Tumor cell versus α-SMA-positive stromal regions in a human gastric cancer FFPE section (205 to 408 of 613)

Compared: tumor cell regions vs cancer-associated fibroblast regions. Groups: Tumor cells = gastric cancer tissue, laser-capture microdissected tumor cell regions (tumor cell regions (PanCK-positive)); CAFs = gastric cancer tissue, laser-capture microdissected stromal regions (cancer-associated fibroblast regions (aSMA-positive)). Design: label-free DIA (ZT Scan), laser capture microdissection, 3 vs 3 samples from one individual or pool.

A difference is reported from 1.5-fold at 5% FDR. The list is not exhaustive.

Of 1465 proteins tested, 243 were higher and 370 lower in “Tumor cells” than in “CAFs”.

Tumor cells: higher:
IARS2 (Isoleucine--tRNA ligase, mitochondrial): 2.5x, 3/3 agree; CLTB (Clathrin light chain B): 2.5x, 3/3 agree; EEF1G (Elongation factor 1-gamma): 2.5x, 3/3 agree; PBXIP1 (Pre-B-cell leukemia transcription factor-interacting protein 1): 2.5x, 3/3 agree; RNF213 (E3 ubiquitin-protein ligase RNF213): 2.5x, 3/3 agree; ACP2 (Lysosomal acid phosphatase): 2.5x, 3/3 agree; BID (BH3-interacting domain death agonist): 2.4x, 3/3 agree; SET (Protein SET): 2.4x, 3/3 agree; NAPRT (Nicotinate phosphoribosyltransferase): 2.4x, 3/3 agree; PHB1 (Prohibitin 1): 2.3x, 3/3 agree; IDH1 (Isocitrate dehydrogenase [NADP] cytoplasmic): 2.3x, 3/3 agree; VAT1 (Synaptic vesicle membrane protein VAT-1 homolog): 2.3x, 3/3 agree; EEF1D (Elongation factor 1-delta): 2.3x, 3/3 agree; AP1G1 (AP-1 complex subunit gamma-1): 2.3x, 3/3 agree; LCN2 (Neutrophil gelatinase-associated lipocalin): 2.3x, 3/3 agree; G3BP1 (Ras GTPase-activating protein-binding protein 1): 2.3x, 3/3 agree; SSRP1 (FACT complex subunit SSRP1): 2.3x, 3/3 agree; PHB2 (Prohibitin-2): 2.3x, 3/3 agree; STOML2 (Stomatin-like protein 2, mitochondrial): 2.3x, 3/3 agree; TUFM (Elongation factor Tu, mitochondrial): 2.3x, 3/3 agree; NCL (Nucleolin): 2.3x, 3/3 agree; TRAP1 (Heat shock protein 75 kDa, mitochondrial): 2.3x, 3/3 agree; PRKDC (DNA-dependent protein kinase catalytic subunit): 2.3x, 3/3 agree; POR (NADPH--cytochrome P450 reductase): 2.3x, 3/3 agree; SMARCA5 (SWI/SNF-related matrix-associated actin-dependent regulator of chromatin subfamily A member 5): 2.2x, 3/3 agree; PPL (Periplakin): 2.2x, 3/3 agree; BCAP31 (B-cell receptor-associated protein 31): 2.2x, 3/3 agree; STIP1 (Stress-induced-phosphoprotein 1): 2.2x, 3/3 agree; SERPINB5 (Serpin B5): 2.2x, 3/3 agree.
CYCS (Cytochrome c): 2.2x, 3/3 agree; TSTD1 (Thiosulfate:glutathione sulfurtransferase): 2.2x, 3/3 agree; ME2 (NAD-dependent malic enzyme, mitochondrial): 2.2x, 3/3 agree; HIBCH (3-hydroxyisobutyryl-CoA hydrolase, mitochondrial): 2.2x, 3/3 agree; AHCY (Adenosylhomocysteinase): 2.2x, 3/3 agree; SSBP1 (Single-stranded DNA-binding protein, mitochondrial): 2.1x, 3/3 agree; ARL1 (ADP-ribosylation factor-like protein 1): 2.1x, 3/3 agree; BPNT1 (3'(2'),5'-bisphosphate nucleotidase 1): 2.1x, 3/3 agree; TXNRD1 (Thioredoxin reductase 1, cytoplasmic): 2.1x, 3/3 agree; APEX1 (DNA repair nuclease/redox regulator APEX1): 2.1x, 3/3 agree; PDIA4 (Protein disulfide-isomerase A4): 2.1x, 3/3 agree; RAB7A (Ras-related protein Rab-7a): 2.1x, 3/3 agree; ACLY (ATP-citrate synthase): 2.1x, 3/3 agree; DERL1 (Derlin-1): 2.1x, 3/3 agree; SLC25A6 (ADP/ATP translocase 3): 2.1x, 3/3 agree; MDH2 (Malate dehydrogenase, mitochondrial): 2.1x, 3/3 agree; HNRNPA1 (Heterogeneous nuclear ribonucleoprotein A1): 2x, 3/3 agree; HNRNPF (Heterogeneous nuclear ribonucleoprotein F): 2x, 3/3 agree; PNP (Purine nucleoside phosphorylase): 2x, 3/3 agree; COPA (Coatomer subunit alpha): 2x, 3/3 agree; NNT (NAD(P) transhydrogenase, mitochondrial): 2x, 3/3 agree; FBL (rRNA 2'-O-methyltransferase fibrillarin): 2x, 3/3 agree; FASN (Fatty acid synthase): 2x, 3/3 agree; FARSA (Phenylalanine--tRNA ligase alpha subunit): 2x, 3/3 agree; G6PD (Glucose-6-phosphate 1-dehydrogenase): 2x, 3/3 agree; CMPK1 (UMP-CMP kinase): 2x, 3/3 agree; TOR1AIP1 (Torsin-1A-interacting protein 1): 2x, 3/3 agree; PTPN1 (Tyrosine-protein phosphatase non-receptor type 1): 2x, 3/3 agree; SLC25A3 (Solute carrier family 25 member 3): 2x, 3/3 agree.
FH (Fumarate hydratase, mitochondrial): 2x, 3/3 agree; GMPS (GMP synthase [glutamine-hydrolyzing]): 2x, 2/2 agree; CS (Citrate synthase, mitochondrial): 2x, 3/3 agree; COX7A2 (Cytochrome c oxidase subunit 7A2, mitochondrial): 1.9x, 3/3 agree; RAB2A (Ras-related protein Rab-2A): 1.9x, 3/3 agree; USP14 (Ubiquitin carboxyl-terminal hydrolase 14): 1.9x, 3/3 agree; RSL1D1 (Ribosomal L1 domain-containing protein 1): 1.9x, 3/3 agree; SHMT2 (Serine hydroxymethyltransferase, mitochondrial): 1.9x, 3/3 agree; CLTC (Clathrin heavy chain 1): 1.9x, 3/3 agree; EPHX1 (Epoxide hydrolase 1): 1.9x, 3/3 agree; EPPK1 (Epiplakin): 1.9x, 3/3 agree; FBP1 (Fructose-1,6-bisphosphatase 1): 1.9x, 3/3 agree; FARSB (Phenylalanine--tRNA ligase beta subunit): 1.9x, 3/3 agree; EIF2S1 (Eukaryotic translation initiation factor 2 subunit 1): 1.9x, 3/3 agree; C8orf82 (UPF0598 protein C8orf82): 1.9x, 3/3 agree; HADHB (Trifunctional enzyme subunit beta, mitochondrial): 1.9x, 3/3 agree; EIF2S3 (Eukaryotic translation initiation factor 2 subunit 3): 1.9x, 3/3 agree; MTDH (Protein LYRIC): 1.9x, 3/3 agree; TPM3 (Tropomyosin alpha-3 chain): 1.8x, 3/3 agree; COPB1 (Coatomer subunit beta): 1.8x, 3/3 agree; ERO1A (ERO1-like protein alpha): 1.8x, 3/3 agree; TAP2 (Antigen peptide transporter 2): 1.8x, 3/3 agree; KPNB1 (Importin subunit beta-1): 1.8x, 3/3 agree; CACYBP (Calcyclin-binding protein): 1.8x, 3/3 agree; PABPC1 (Polyadenylate-binding protein 1): 1.8x, 3/3 agree; S100A11 (Protein S100-A11): 1.8x, 3/3 agree; HSP90AA1 (Heat shock protein HSP 90-alpha): 1.8x, 3/3 agree; OGDH (2-oxoglutarate dehydrogenase complex component E1): 1.8x, 3/3 agree; NSFL1C (NSFL1 cofactor p47): 1.8x, 3/3 agree.
MT-CO2 (Cytochrome c oxidase subunit 2): 1.8x, 3/3 agree; PSMC4 (26S proteasome regulatory subunit 6B): 1.8x, 3/3 agree; S100A16 (Protein S100-A16): 1.8x, 3/3 agree; TFG (Protein TFG): 1.8x, 3/3 agree; S100A6 (Protein S100-A6): 1.8x, 3/3 agree; YWHAZ (14-3-3 protein zeta/delta): 1.8x, 3/3 agree; RAB27B/RAB27A (Ras-related protein Rab-27B): 1.8x, 3/3 agree; EIF3CL/EIF3C (Eukaryotic translation initiation factor 3 subunit C-like protein): 1.8x, 3/3 agree; ASPH (Aspartyl/asparaginyl beta-hydroxylase): 1.8x, 3/3 agree; CTBP1 (C-terminal-binding protein 1): 1.8x, 3/3 agree; COPB2 (Coatomer subunit beta'): 1.8x, 3/3 agree; PDP1 ([Pyruvate dehydrogenase [acetyl-transferring]]-phosphatase 1, mitochondrial): 1.7x, 3/3 agree; RNPEP (Aminopeptidase B): 1.7x, 3/3 agree; COPG1 (Coatomer subunit gamma-1): 1.7x, 3/3 agree; DHX9 (ATP-dependent RNA helicase A): 1.7x, 3/3 agree.

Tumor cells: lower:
H1-4 (Histone H1.4): 6.5x, 3/3 agree; LGALS1 (Galectin-1): 6.4x, 3/3 agree; ACTG1 (Actin, cytoplasmic 2): 6.4x, 3/3 agree; NNMT (Nicotinamide N-methyltransferase): 6.3x, 3/3 agree; C9 (Complement component C9): 6.3x, 3/3 agree; FLNC (Filamin-C): 6x, 3/3 agree; IGKC (Immunoglobulin kappa constant): 5.9x, 3/3 agree; CD55 (Complement decay-accelerating factor): 5.9x, 2/2 agree; POTEKP (Putative beta-actin-like protein 3): 5.7x, 3/3 agree; SLMAP (Sarcolemmal membrane-associated protein): 5.6x, 2/2 agree; IGHA1 (Immunoglobulin heavy constant alpha 1): 5.6x, 3/3 agree; ACTN1 (Alpha-actinin-1): 5.4x, 3/3 agree; A2M (Alpha-2-macroglobulin): 5.2x, 3/3 agree; IGHG2 (Immunoglobulin heavy constant gamma 2): 5.2x, 3/3 agree; CORO1C (Coronin-1C): 5.2x, 3/3 agree; RRAS (Ras-related protein R-Ras): 5.2x, 3/3 agree; POSTN (Periostin): 5.2x, 3/3 agree; TLN1 (Talin-1): 5.1x, 3/3 agree.
ACTBL2 (Beta-actin-like protein 2): 5.1x, 3/3 agree; FLNB (Filamin-B): 4.9x, 3/3 agree; EHD2 (EH domain-containing protein 2): 4.9x, 2/2 agree; IGLC2/IGLC3 (Immunoglobulin lambda constant 2): 4.8x, 3/3 agree; DPYSL2 (Dihydropyrimidinase-related protein 2): 4.8x, 3/3 agree; FGB (Fibrinogen beta chain): 4.7x, 3/3 agree; IGHM (Immunoglobulin heavy constant mu): 4.7x, 3/3 agree; IGKV4-1 (Immunoglobulin kappa variable 4-1): 4.7x, 3/3 agree; EPX (Eosinophil peroxidase): 4.7x, 3/3 agree; SERPING1 (Plasma protease C1 inhibitor): 4.6x, 3/3 agree; HP (Haptoglobin): 4.6x, 3/3 agree; TNC (Tenascin): 4.5x, 3/3 agree; VIM (Vimentin): 4.5x, 3/3 agree; IGHG1 (Immunoglobulin heavy constant gamma 1): 4.5x, 3/3 agree; NID2 (Nidogen-2): 4.4x, 3/3 agree; VCAN (Versican core protein): 4.4x, 3/3 agree; CNN2 (Calponin-2): 4.3x, 3/3 agree; IGKV3-20 (Immunoglobulin kappa variable 3-20): 4.3x, 3/3 agree.
AHSG (Alpha-2-HS-glycoprotein): 4.3x, 3/3 agree; PDLIM5 (PDZ and LIM domain protein 5): 4.2x, 3/3 agree; FTH1 (Ferritin heavy chain): 4.2x, 3/3 agree; FGG (Fibrinogen gamma chain): 4.2x, 3/3 agree; IGHV3-49 (Immunoglobulin heavy variable 3-49): 4.2x, 3/3 agree; ALB (Albumin): 4.1x, 3/3 agree; APOA1 (Apolipoprotein A-I): 4.1x, 3/3 agree; IGHV3-74 (Immunoglobulin heavy variable 3-74): 4.1x, 3/3 agree; THY1 (Thy-1 membrane glycoprotein): 4.1x, 3/3 agree; MYO1C (Unconventional myosin-Ic): 4.1x, 3/3 agree; CLC (Galectin-10): 4x, 3/3 agree; CLIC4 (Chloride intracellular channel protein 4): 4x, 3/3 agree; SH3BGRL (Adapter SH3BGRL): 4x, 2/2 agree; HPX (Hemopexin): 4x, 3/3 agree; PGAM1 (Phosphoglycerate mutase 1): 3.9x, 3/3 agree; LTBP1 (Latent-transforming growth factor beta-binding protein 1): 3.9x, 3/3 agree; TF (Serotransferrin): 3.9x, 3/3 agree; H2AC21 (Histone H2A type 2-B): 3.8x, 3/3 agree.
PPP1R12A (Protein phosphatase 1 regulatory subunit 12A): 3.8x, 3/3 agree; ITGB1 (Integrin beta-1): 3.8x, 3/3 agree; LIMS1 (LIM and senescent cell antigen-like-containing domain protein 1): 3.8x, 3/3 agree; HRG (Histidine-rich glycoprotein): 3.8x, 2/2 agree; IGHV4-61/IGHV4-39/IGHV4-59/… (Immunoglobulin heavy variable 4-61): 3.7x, 3/3 agree; LY6D (Lymphocyte antigen 6D): 3.7x, 3/3 agree; KNG1 (Kininogen-1): 3.7x, 2/2 agree; SERPINA1 (Alpha-1-antitrypsin): 3.7x, 3/3 agree; GIMAP4 (GTPase IMAP family member 4): 3.6x, 3/3 agree; C4A (Complement C4-A): 3.6x, 3/3 agree; DSTN (Destrin): 3.6x, 3/3 agree; CFH (Complement factor H): 3.6x, 3/3 agree; ECH1 (Delta(3,5)-Delta(2,4)-dienoyl-CoA isomerase, mitochondrial): 3.6x, 3/3 agree; C3 (Complement C3): 3.5x, 3/3 agree; IGLV1-47 (Immunoglobulin lambda variable 1-47): 3.5x, 3/3 agree; PTGIS (Prostacyclin synthase): 3.5x, 3/3 agree; ACTN4 (Alpha-actinin-4): 3.5x, 3/3 agree; FGA (Fibrinogen alpha chain): 3.4x, 3/3 agree.
ENTPD1 (Ectonucleoside triphosphate diphosphohydrolase 1): 3.4x, 3/3 agree; ITIH2 (Inter-alpha-trypsin inhibitor heavy chain H2): 3.4x, 3/3 agree; CDC5L (Cell division cycle 5-like protein): 3.4x, 3/3 agree; STOM (Stomatin): 3.3x, 3/3 agree; TES (Testin): 3.3x, 3/3 agree; ZYX (Zyxin): 3.3x, 3/3 agree; DEFA1/DEFA3 (Neutrophil defensin 1): 3.3x, 3/3 agree; MYLK (Myosin light chain kinase, smooth muscle): 3.3x, 2/2 agree; CYB5R3 (NADH-cytochrome b5 reductase 3): 3.3x, 3/3 agree; PCOLCE (Procollagen C-endopeptidase enhancer 1): 3.3x, 3/3 agree; IGLV3-19 (Immunoglobulin lambda variable 3-19): 3.2x, 3/3 agree; ITIH1 (Inter-alpha-trypsin inhibitor heavy chain H1): 3.2x, 2/2 agree; H1-5 (Histone H1.5): 3.2x, 3/3 agree; SEPTIN11 (Septin-11): 3.2x, 2/2 agree; PEBP1 (Phosphatidylethanolamine-binding protein 1): 3.2x, 3/3 agree; HBD (Hemoglobin subunit delta): 3.2x, 2/2 agree; WDR1 (WD repeat-containing protein 1): 3.1x, 3/3 agree; GBE1 (1,4-alpha-glucan-branching enzyme): 3.1x, 3/3 agree.
ALDH1B1 (Aldehyde dehydrogenase X, mitochondrial): 3.1x, 3/3 agree; COL15A1 (Collagen alpha-1(XV) chain): 3x, 2/2 agree; IGHV3-9/IGHV3-43D (Immunoglobulin heavy variable 3-9): 3x, 3/3 agree; S100A4 (Protein S100-A4): 3x, 3/3 agree; TPM4 (Tropomyosin alpha-4 chain): 3x, 3/3 agree; SERPINC1 (Antithrombin-III): 3x, 3/3 agree; MYL12B/MYL12A (Myosin regulatory light chain 12B): 3x, 3/3 agree; TAGLN3 (Transgelin-3): 3x, 3/3 agree; CD14 (Monocyte differentiation antigen CD14): 2.9x, 2/2 agree; SRM (Spermidine synthase): 2.9x, 2/2 agree; RAC2 (Ras-related C3 botulinum toxin substrate 2): 2.9x, 3/3 agree; IGKV2-28/IGKV2D-28 (Immunoglobulin kappa variable 2-28): 2.9x, 3/3 agree.